Macaca fascicularis TUBB3, Tubulin beta-3 chain [Q60HC2]

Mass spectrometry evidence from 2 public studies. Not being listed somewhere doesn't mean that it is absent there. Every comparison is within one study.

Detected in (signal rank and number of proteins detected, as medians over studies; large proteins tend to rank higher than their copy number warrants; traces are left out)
spinal cord [rank 77 of 5200 (1 study)]
cerebral cortex [rank 120 of 5300 (1 study)]

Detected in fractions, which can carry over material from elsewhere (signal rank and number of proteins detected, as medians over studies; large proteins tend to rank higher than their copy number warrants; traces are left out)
cerebral cortex, synaptosomes [rank 430 of 7900 (1 study)]